## Mus musculus Glra1, Glycine receptor subunit alpha-1

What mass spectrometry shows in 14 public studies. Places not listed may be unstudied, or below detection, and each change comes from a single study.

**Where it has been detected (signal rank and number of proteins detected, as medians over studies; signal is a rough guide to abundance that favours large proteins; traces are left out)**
- spinal cord	#1900 of 3300 (3 studies, 1300 to 2200)
- microglia	#4200 of 7400 (1 study)
- brain	#4300 of 7200 (6 studies, 2700 to 6300)
- retina	#4600 of 7700 (1 study)
- spinal cord macrophages	#5700 of 8400 (1 study)

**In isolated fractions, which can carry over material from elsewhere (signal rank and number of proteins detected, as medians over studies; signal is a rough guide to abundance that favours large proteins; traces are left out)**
- spinal cord, insoluble fraction	#750 of 3800 (1 study)

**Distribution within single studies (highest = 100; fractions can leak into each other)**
- brain 100, kidney 23, liver 21
- dorsal spinal cord 100

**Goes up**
- 4 weeks vs 1 week of age [brain of C57BL/6J mice]: 2.6× (n=9)

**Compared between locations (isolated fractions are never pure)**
- isolated brain endothelial cells vs full brain tissue [Mus musculus]: quantified only in Full brain (n=4)
- dorsal spinal cord vs dorsal root ganglia [Mus musculus]: quantified only in Spinal cord (n=6)
- kidney vs brain [Mus musculus]: 4.4× lower (n=2)
- liver vs brain [Mus musculus]: 4.7× lower (n=2)